**Rattus norvegicus DnaJ homolog subfamily B member 6 (Dnajb6)**

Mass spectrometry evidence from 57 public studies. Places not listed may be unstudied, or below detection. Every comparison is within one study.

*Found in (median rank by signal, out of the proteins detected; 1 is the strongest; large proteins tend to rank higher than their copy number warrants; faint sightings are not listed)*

* heart: no. 1200 of 4500 (6 studies, 1100 to 1700)
* cerebral cortex: no. 1200 of 3900 (1 study)
* INS-1 832/13 cells: no. 1300 of 3200 (1 study)
* hippocampus: no. 1800 of 6800 (4 studies, 1200 to 3600)
* spinal cord: no. 1700 of 5500 (4 studies, 1400 to 3500)
* atrial cardiomyocytes: no. 1500 of 4400 (1 study)
* heart left ventricle: no. 1500 of 3300 (4 studies, 1300 to 2400)
* medial prefrontal cortex: no. 1800 of 4500 (1 study)
* cardiomyocytes: no. 2000 of 5500 (1 study)
* right atrium: no. 2000 of 5700 (1 study)
* heart ventricle: no. 1300 of 2100 (1 study)
* INS-1E cells: no. 2700 of 10000 (1 study)
* frontal cortex: no. 2300 of 6700 (1 study)
* testis: no. 1600 of 3000 (4 studies, 1200 to 2000)
* brain: no. 1800 of 3400 (4 studies, 1600 to 2400)
* left ventricle: no. 2300 of 5400 (1 study)
* lateral septum: no. 2000 of 3800 (1 study)
* nucleus accumbens: no. 2500 of 5900 (2 studies, 1900 to 3100)
* left atrium: no. 2500 of 5600 (1 study)
* medial amygdala: no. 2200 of 4500 (1 study)
* right ventricle: no. 2400 of 5300 (1 study)
* NR8383 cells: no. 2600 of 6000 (1 study)
* kidney tubules: no. 2600 of 5900 (1 study)
* PC12 cells: no. 1800 of 2700 (2 studies, 1100 to 2400)
* lung: no. 2400 of 5100 (3 studies, 1900 to 3500)
* cultured neuronal cells: no. 2800 of 6300 (1 study)
* spermatocytes: no. 2400 of 4300 (1 study)
* spermatids: no. 2400 of 4200 (1 study)
* heart primordium: no. 3200 of 7200 (1 study)
* kidney: no. 3300 of 7600 (2 studies, 2400 to 4200)
* INS-1 cells: no. 2700 of 5000 (1 study)
* glomerulus: no. 3100 of 6200 (1 study)
* cortical neurons: no. 2700 of 4700 (1 study)
* trigeminal ganglion: no. 2700 of 4800 (1 study)
* primitive heart tube: no. 3500 of 7100 (1 study)
* cerebellum molecular layer: no. 3000 of 5100 (1 study)
* neurointermediate lobe of pituitary: no. 4000 of 7400 (2 studies, 3500 to 4500)
* cerebellar white matter: no. 3300 of 4900 (1 study)

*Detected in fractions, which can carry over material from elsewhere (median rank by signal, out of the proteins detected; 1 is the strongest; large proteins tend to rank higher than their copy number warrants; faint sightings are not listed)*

* spermatids, manchette: no. 250 of 1700 (1 study)
* brain, synaptic vesicles: no. 790 of 3200 (1 study)
* INS-1E cells, nucleus: no. 2000 of 9300 (1 study)
* INS-1E cells, cytoplasm: no. 1900 of 6800 (1 study)

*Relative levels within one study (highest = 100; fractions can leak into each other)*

* testis 100, lung 37, skeletal muscle 24, kidney 20
* fractions of INS-1E cells: nucleus 100, cytoplasm 93, whole 57, membranes 21

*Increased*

* membrane-enriched fraction of rat L6 myoblast cell line differentiated into myotubes | 7-day myotubes vs undifferentiated myoblasts | 1.4-fold (n=3)

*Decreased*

* rat INS-1E insulinoma cells | thapsigargin 200 nM (16 h) vs untreated | 1.5-fold (n=2)
* rat INS-1E insulinoma cells | thapsigargin 200 nM (24 h) vs untreated | 1.6-fold (n=2)
* neonatal rat ventricular myocytes in culture | Tbx18 transduction vs GFP transduction | 1.3-fold (n=5)

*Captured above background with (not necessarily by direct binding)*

* anti-FLAG pull-downs from rat INS-1E cells transfected with Flag-TSC22D1 or empty Flag vector vs anti-FLAG pull-downs from rat INS-1E cells transfected with empty Flag vector | Flag-TSC22D1 pull-down vs Flag vector control, both at 2 mM glucose | 17-fold (n=3)
* anti-FLAG pull-downs from rat INS-1E cells transfected with Flag-TSC22D1 or empty Flag vector | Flag-TSC22D1 pull-down vs Flag vector control, both at 20 mM glucose | 20-fold (n=3)
* RFP-Trap pull-downs from neonatal rat ventricular myocytes | PDE3A1-mCherry pull-down vs mCherry alone | quantified only in PDE3A1 bait (n=3)

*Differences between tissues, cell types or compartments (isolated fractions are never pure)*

* Rattus norvegicus INS-1E cells | membrane fraction vs total lysate | 3.4-fold lower (n=3)
* Rattus norvegicus INS-1E cells | nucleus vs total lysate | 1.7-fold higher (n=3)
* Rattus norvegicus | liver vs brain | 4.2-fold lower (n=8, technical repeats)
* Rattus norvegicus | testis vs liver, both fresh frozen | 2.7-fold higher (n=4)
* Rattus norvegicus | testis vs kidney | 5.3-fold higher (n=4)